**Protein abundance in whole-cell lysate of Pyrococcus furiosus DSM 3638 (1 to 180 of 723)**

Pyrococcus furiosus is a hyperthermophilic, anaerobic archaeon that grows near 100 °C, fermenting sugars and peptides and releasing hydrogen. Cultured cells were lysed and the total soluble lysate was digested and measured without any enrichment, giving an estimate of relative molar protein amounts. The study centres on phosphoenolpyruvate synthase (PpsA), a large multimeric enzyme of central carbon metabolism that is heavily acetylated on lysines.

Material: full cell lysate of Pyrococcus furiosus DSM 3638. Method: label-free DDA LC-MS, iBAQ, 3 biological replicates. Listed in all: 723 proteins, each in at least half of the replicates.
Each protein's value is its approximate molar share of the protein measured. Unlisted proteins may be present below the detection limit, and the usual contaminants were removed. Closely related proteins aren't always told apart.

{"gene": "porG", "protein": "Pyruvate/ketoisovalerate oxidoreductases common subunit gamma", "share (ppm)": 140000}
{"gene": "albA", "protein": "DNA/RNA-binding protein Alba", "share (ppm)": 56000}
{"gene": "PF1974", "protein": "chaperonin cpn60/tcp-1 family", "share (ppm)": 45000}
{"gene": "PF0246", "protein": "Uncharacterized protein", "share (ppm)": 31000}
{"gene": "rpl12", "protein": "60s acidic ribosomal protein", "share (ppm)": 30000}
{"gene": "PYRO_330", "protein": "PYRO_330 hypothetical protein", "share (ppm)": 30000}
{"gene": "tuf", "protein": "Elongation factor 1-alpha", "share (ppm)": 29000}
{"gene": "PF1372", "protein": "Uncharacterized protein", "share (ppm)": 29000}
{"gene": "PF1953", "protein": "cbs domain", "share (ppm)": 28000}
{"gene": "fdxA", "protein": "Ferredoxin", "share (ppm)": 25000}
{"gene": "PF1283", "protein": "rubrerythrin", "share (ppm)": 21000}
{"gene": "vorD", "protein": "Ketoisovalerate oxidoreductase subunit VorD", "share (ppm)": 20000}
{"gene": "PF1722", "protein": "Archaeal histone B", "share (ppm)": 17000}
{"gene": "PF1542", "protein": "Putative snRNP Sm-like protein", "share (ppm)": 16000}
{"gene": "PF0298", "protein": "Uncharacterized protein", "share (ppm)": 15000}
{"gene": "PF1401", "protein": "fkbp-type peptidyl-prolyl cis-trans isomerase domain", "share (ppm)": 13000}
{"gene": "PF1831", "protein": "Archaeal histone A", "share (ppm)": 13000}
{"gene": "PF1828", "protein": "cell division protein sepf/sepf-related", "share (ppm)": 11000}
{"gene": "PF1932", "protein": "Uncharacterized protein", "share (ppm)": 11000}
{"gene": "ppa", "protein": "Inorganic pyrophosphatase", "share (ppm)": 11000}
{"gene": "PF0239", "protein": "UPF0147 protein PF0239", "share (ppm)": 11000}
{"gene": "PF1611", "protein": "cobq/cobb/mind/para nucleotide binding domain", "share (ppm)": 9000}
{"gene": "shyB", "protein": "Sulfhydrogenase 2 subunit beta", "share (ppm)": 8000}
{"gene": "PF1199", "protein": "rubrerythrin", "share (ppm)": 7100}
{"gene": "sorA", "protein": "Superoxide reductase", "share (ppm)": 6800}
{"gene": "rpl22", "protein": "Large ribosomal subunit protein uL22", "share (ppm)": 6800}
{"gene": "PF1966", "protein": "tetratricopeptide repeat", "share (ppm)": 6700}
{"gene": "vorB", "protein": "Ketoisovalerate oxidoreductase subunit VorB", "share (ppm)": 6600}
{"gene": "enc", "protein": "Ferritin-like-encapsulin shell fusion protein", "share (ppm)": 6400}
{"gene": "rps11", "protein": "Small ribosomal subunit protein uS11", "share (ppm)": 6200}
{"gene": "PF1214", "protein": "kh domain nusa-like", "share (ppm)": 6200}
{"gene": "ftsZ1", "protein": "Cell division protein FtsZ 1", "share (ppm)": 6200}
{"gene": "pyrE", "protein": "Orotate phosphoribosyltransferase", "share (ppm)": 6100}
{"gene": "ppsA", "protein": "Phosphoenolpyruvate synthase", "share (ppm)": 6000}
{"gene": "PF1087", "protein": "DNA-binding protein PF1087", "share (ppm)": 5900}
{"gene": "rps28e", "protein": "Small ribosomal subunit protein eS28", "share (ppm)": 5800}
{"gene": "PF1946", "protein": "cobalamin (vitamin b12)-binding domain", "share (ppm)": 5200}
{"gene": "rps2", "protein": "Small ribosomal subunit protein uS2", "share (ppm)": 5000}
{"gene": "PF0347", "protein": "Uncharacterized protein", "share (ppm)": 5000}
{"gene": "PF1638", "protein": "MEMO1 family protein PF1638", "share (ppm)": 4900}
{"gene": "PF1021", "protein": "putative phosphate transport regulator", "share (ppm)": 4800}
{"gene": "PF0492", "protein": "Uncharacterized protein", "share (ppm)": 4700}
{"gene": "PF0164", "protein": "aminotransferase class v domain", "share (ppm)": 4300}
{"gene": "PF1160", "protein": "Phosphatidate cytidylyltransferase", "share (ppm)": 4300}
{"gene": "PF0335", "protein": "archaeal flagella protein flad/e domain", "share (ppm)": 3900}
{"gene": "PF0868", "protein": "nucleotidyl transferase domain", "share (ppm)": 3900}
{"gene": "rps3", "protein": "Small ribosomal subunit protein uS3", "share (ppm)": 3700}
{"gene": "thrS", "protein": "Threonine--tRNA ligase", "share (ppm)": 3600}
{"gene": "gor", "protein": "Glyceraldehyde-3-phosphate:ferredoxin oxidoreductase", "share (ppm)": 3600}
{"gene": "PF0121", "protein": "aminotransferase class i/classii", "share (ppm)": 3400}
{"gene": "argG", "protein": "Argininosuccinate synthase", "share (ppm)": 3400}
{"gene": "aor", "protein": "Tungsten-containing aldehyde ferredoxin oxidoreductase", "share (ppm)": 3300}
{"gene": "PF1827", "protein": "cbs domain", "share (ppm)": 3200}
{"gene": "pfdB", "protein": "Prefoldin subunit beta", "share (ppm)": 3000}
{"gene": "PF0303", "protein": "UPF0284 protein PF0303", "share (ppm)": 2900}
{"gene": "PF0336", "protein": "predicted archaeal flagellar protein c", "share (ppm)": 2800}
{"gene": "PF1284", "protein": "DUF1931 domain-containing protein", "share (ppm)": 2800}
{"gene": "PF1817", "protein": "Protein translation factor SUI1 homolog", "share (ppm)": 2600}
{"gene": "PF1867", "protein": "toprim domain", "share (ppm)": 2400}
{"gene": "mat", "protein": "S-adenosylmethionine synthase", "share (ppm)": 2400}
{"gene": "nusA", "protein": "k homology domain type 2", "share (ppm)": 2200}
{"gene": "PF1767", "protein": "4fe-4s ferredoxin-type iron-sulphur binding domain", "share (ppm)": 2100}
{"gene": "PF1074", "protein": "putative adhesin", "share (ppm)": 2100}
{"gene": "sudA", "protein": "Sulfide dehydrogenase subunit alpha", "share (ppm)": 2100}
{"gene": "PF1253", "protein": "aminotransferase class i/classii", "share (ppm)": 2000}
{"gene": "PF0265", "protein": "aminotransferase class i/classii", "share (ppm)": 2000}
{"gene": "rpl7ae", "protein": "Large ribosomal subunit protein eL8", "share (ppm)": 2000}
{"gene": "rpl15", "protein": "Large ribosomal subunit protein uL15", "share (ppm)": 1900}
{"gene": "PF0070", "protein": "Phosphoserine phosphatase", "share (ppm)": 1900}
{"gene": "rpl6", "protein": "Large ribosomal subunit protein uL6", "share (ppm)": 1900}
{"gene": "hydA", "protein": "Sulfhydrogenase 1 subunit alpha", "share (ppm)": 1900}
{"gene": "shyA", "protein": "Sulfhydrogenase 2 subunit alpha", "share (ppm)": 1800}
{"gene": "PF1105", "protein": "isochorismatase-like", "share (ppm)": 1800}
{"gene": "eif5a", "protein": "Translation initiation factor 5A", "share (ppm)": 1800}
{"gene": "rpl3", "protein": "Large ribosomal subunit protein uL3", "share (ppm)": 1700}
{"gene": "PF0533", "protein": "pyruvate flavodoxin/ferredoxin oxidoreductase n-terminal", "share (ppm)": 1700}
{"gene": "PF1497", "protein": "aminotransferase class i/classii", "share (ppm)": 1700}
{"gene": "rfcL", "protein": "Replication factor C large subunit", "share (ppm)": 1700}
{"gene": "PF1882", "protein": "atpase aaa-type core", "share (ppm)": 1700}
{"gene": "PF1764", "protein": "UPF0173 metal-dependent hydrolase PF1764", "share (ppm)": 1700}
{"gene": "nadE", "protein": "NH(3)-dependent NAD(+) synthetase", "share (ppm)": 1700}
{"gene": "PF1190", "protein": "rubrerythrin", "share (ppm)": 1600}
{"gene": "rpl11", "protein": "Large ribosomal subunit protein uL11", "share (ppm)": 1600}
{"gene": "PF2018", "protein": "ob-fold nucleic acid binding domain aa-trna synthetase-type", "share (ppm)": 1600}
{"gene": "PF1773", "protein": "pyruvate/ketoisovalerate oxidoreductase catalytic domain", "share (ppm)": 1600}
{"gene": "PF1203", "protein": "aldehyde ferredoxin oxidoreductase c-terminal", "share (ppm)": 1500}
{"gene": "hydB", "protein": "Sulfhydrogenase 1 subunit beta", "share (ppm)": 1500}
{"gene": "PF1459", "protein": "l-fucose isomerase c-terminal", "share (ppm)": 1500}
{"gene": "PF1266", "protein": "cys/met metabolism pyridoxal phosphate-dependent enzyme", "share (ppm)": 1500}
{"gene": "radA", "protein": "DNA repair and recombination protein RadA", "share (ppm)": 1500}
{"gene": "porB", "protein": "Pyruvate synthase subunit PorB", "share (ppm)": 1500}
{"gene": "PF1557", "protein": "uspa", "share (ppm)": 1500}
{"gene": "pgiA", "protein": "Glucose-6-phosphate isomerase", "share (ppm)": 1400}
{"gene": "PF1033", "protein": "Peroxiredoxin", "share (ppm)": 1400}
{"gene": "rpl10", "protein": "Large ribosomal subunit protein uL10", "share (ppm)": 1400}
{"gene": "PF1102", "protein": "polyprenyl synthetase", "share (ppm)": 1400}
{"gene": "rpl31e", "protein": "Large ribosomal subunit protein eL31", "share (ppm)": 1400}
{"gene": "PF1948", "protein": "glyoxalase/bleomycin resistance protein/dioxygenase superfamily", "share (ppm)": 1400}
{"gene": "PF1123", "protein": "crispr-associated protein cxxc-cxxc domain", "share (ppm)": 1400}
{"gene": "ftsY", "protein": "signal recognition particle srp54 subunit helical bundle", "share (ppm)": 1400}
{"gene": "leuC2", "protein": "3-isopropylmalate dehydratase large subunit 2", "share (ppm)": 1300}
{"gene": "PYRO_2300", "protein": "PYRO_2300 hypothetical protein", "share (ppm)": 1300}
{"gene": "pheS", "protein": "Phenylalanine--tRNA ligase alpha subunit", "share (ppm)": 1300}
{"gene": "pyrH", "protein": "Uridylate kinase", "share (ppm)": 1300}
{"gene": "nac", "protein": "Nascent polypeptide-associated complex protein", "share (ppm)": 1300}
{"gene": "PF0391", "protein": "Phosphomevalonate dehydratase small subunit", "share (ppm)": 1300}
{"gene": "tbp", "protein": "TATA-box-binding protein", "share (ppm)": 1300}
{"gene": "psmA", "protein": "Proteasome subunit alpha", "share (ppm)": 1300}
{"gene": "eif2g", "protein": "Translation initiation factor 2 subunit gamma", "share (ppm)": 1200}
{"gene": "PF1546", "protein": "Uncharacterized protein", "share (ppm)": 1200}
{"gene": "rpl18a", "protein": "Large ribosomal subunit protein eL20", "share (ppm)": 1200}
{"gene": "PF1770", "protein": "pyruvate/ketoisovalerate oxidoreductase catalytic domain", "share (ppm)": 1200}
{"gene": "cmr4", "protein": "CRISPR system Cmr endoribonuclease Cmr4", "share (ppm)": 1200}
{"gene": "glyS", "protein": "Glycine--tRNA ligase", "share (ppm)": 1200}
{"gene": "PF0151", "protein": "Uncharacterized protein", "share (ppm)": 1200}
{"gene": "PF0725", "protein": "coa-binding", "share (ppm)": 1200}
{"gene": "PF0233", "protein": "coa-binding", "share (ppm)": 1200}
{"gene": "fusA", "protein": "Elongation factor 2", "share (ppm)": 1100}
{"gene": "mptA", "protein": "GTP cyclohydrolase MptA", "share (ppm)": 1100}
{"gene": "PF1454", "protein": "radical sam", "share (ppm)": 1100}
{"gene": "PF0008", "protein": "histidine triad (hit) protein", "share (ppm)": 1100}
{"gene": "PF0102", "protein": "kaic-like domain", "share (ppm)": 1100}
{"gene": "PF1536", "protein": "Uncharacterized protein PF1536", "share (ppm)": 1100}
{"gene": "taw1", "protein": "radical sam", "share (ppm)": 1100}
{"gene": "PF1142", "protein": "proteasome assembly chaperone 2", "share (ppm)": 1000}
{"gene": "rpl19e", "protein": "Large ribosomal subunit protein eL19", "share (ppm)": 1000}
{"gene": "nnrD", "protein": "atp-dependent (s)-nad(p)h-hydrate dehydratase", "share (ppm)": 1000}
{"gene": "PF1384", "protein": "Uncharacterized protein", "share (ppm)": 1000}
{"gene": "rps12", "protein": "Small ribosomal subunit protein uS12", "share (ppm)": 980}
{"gene": "PF1896", "protein": "trna (1-methyladenosine) methyltransferase catalytic subunit gcd14", "share (ppm)": 970}
{"gene": "PF0321", "protein": "cbs domain", "share (ppm)": 970}
{"gene": "rpl30e", "protein": "Large ribosomal subunit protein eL30", "share (ppm)": 950}
{"gene": "PF0693", "protein": "tusa-like domain", "share (ppm)": 950}
{"gene": "hydG", "protein": "Sulfhydrogenase 1 subunit gamma", "share (ppm)": 940}
{"gene": "PF1195", "protein": "rubrerythrin", "share (ppm)": 890}
{"gene": "PF2019", "protein": "Replication protein RepA", "share (ppm)": 880}
{"gene": "PF1483", "protein": "SAP domain-containing protein", "share (ppm)": 870}
{"gene": "PF1584", "protein": "ph1570-like domain", "share (ppm)": 860}
{"gene": "PYRO_8940", "protein": "PYRO_8940 kaic-like domain", "share (ppm)": 850}
{"gene": "eif2b", "protein": "Translation initiation factor 2 subunit beta", "share (ppm)": 850}
{"gene": "PF1605", "protein": "sulfur carrier this/moad-like", "share (ppm)": 840}
{"gene": "PF0597", "protein": "peptidase m20", "share (ppm)": 840}
{"gene": "PF0522", "protein": "aminotransferase class i/classii", "share (ppm)": 840}
{"gene": "eif2a", "protein": "Translation initiation factor 2 subunit alpha", "share (ppm)": 830}
{"gene": "PF1196", "protein": "rubrerythrin", "share (ppm)": 830}
{"gene": "PF1630", "protein": "udp-n-acetylglucosamine 2-epimerase domain", "share (ppm)": 820}
{"gene": "PF0547", "protein": "cobw/hypb/ureg nucleotide-binding domain", "share (ppm)": 820}
{"gene": "hydD", "protein": "Sulfhydrogenase 1 subunit delta", "share (ppm)": 810}
{"gene": "rpo11", "protein": "DNA-directed RNA polymerase subunit Rpo11", "share (ppm)": 810}
{"gene": "atpB", "protein": "A-type ATP synthase subunit B", "share (ppm)": 800}
{"gene": "PF1487", "protein": "thump domain", "share (ppm)": 800}
{"gene": "PF1534", "protein": "band 7 domain", "share (ppm)": 790}
{"gene": "asnS", "protein": "Asparagine--tRNA ligase", "share (ppm)": 780}
{"gene": "PF0673", "protein": "biotin/lipoyl attachment", "share (ppm)": 780}
{"gene": "PF0569", "protein": "protein of unknown function duf365", "share (ppm)": 780}
{"gene": "lig", "protein": "DNA ligase", "share (ppm)": 780}
{"gene": "PF1957", "protein": "ureohydrolase", "share (ppm)": 770}
{"gene": "PF1399", "protein": "s-layer protein n-terminal", "share (ppm)": 760}
{"gene": "PF1285", "protein": "suf system fes cluster assembly sufbd", "share (ppm)": 750}
{"gene": "PF1115", "protein": "pua domain", "share (ppm)": 740}
{"gene": "PF1590", "protein": "nudix hydrolase domain", "share (ppm)": 730}
{"gene": "dnaG", "protein": "DNA primase DnaG", "share (ppm)": 720}
{"gene": "rpl32e", "protein": "Large ribosomal subunit protein eL32", "share (ppm)": 720}
{"gene": "rpl39e", "protein": "Large ribosomal subunit protein eL39", "share (ppm)": 710}
{"gene": "PF1022", "protein": "transcription regulator asnc/lrp ligand binding domain", "share (ppm)": 710}
{"gene": "rpl5", "protein": "Large ribosomal subunit protein uL5", "share (ppm)": 710}
{"gene": "acdBII", "protein": "Acetate--CoA ligase [ADP-forming] II subunit beta", "share (ppm)": 700}
{"gene": "pfdA", "protein": "Prefoldin subunit alpha", "share (ppm)": 680}
{"gene": "PF1498", "protein": "rna-binding crm domain", "share (ppm)": 670}
{"gene": "PF0146", "protein": "regulator of k+ conductance c-terminal", "share (ppm)": 670}
{"gene": "PF0871", "protein": "Uncharacterized protein", "share (ppm)": 660}
{"gene": "rpl2", "protein": "Large ribosomal subunit protein uL2", "share (ppm)": 660}
{"gene": "PF1580", "protein": "k homology domain type 1", "share (ppm)": 660}
{"gene": "PF0147", "protein": "regulator of k+ conductance c-terminal", "share (ppm)": 640}
{"gene": "PYRO_20820", "protein": "PYRO_20820 hypothetical protein", "share (ppm)": 640}
{"gene": "PF1962", "protein": "Uncharacterized protein", "share (ppm)": 630}
{"gene": "mbhL", "protein": "Membrane-bound hydrogenase subunit alpha", "share (ppm)": 630}
{"gene": "PF1245", "protein": "fad/nad(p)-binding domain", "share (ppm)": 620}
{"gene": "PF1113", "protein": "domain of unknown function duf4443", "share (ppm)": 610}
{"gene": "acdAI", "protein": "Acetate--CoA ligase [ADP-forming] I subunit alpha", "share (ppm)": 610}

The shared gamma subunit of the pyruvate/ketoisovalerate oxidoreductases is by far the most abundant protein, and ferredoxin and VorD are also among the most abundant, with VorB further down. These enzymes are central to this organism's fermentative energy metabolism. Chromatin proteins (Alba, archaeal histones A and B), the thermosome chaperonin, elongation factor 1-alpha and the oxidative-stress enzymes rubrerythrin and superoxide reductase are also among the most abundant. The three replicates were derived from only two independent cell cultures.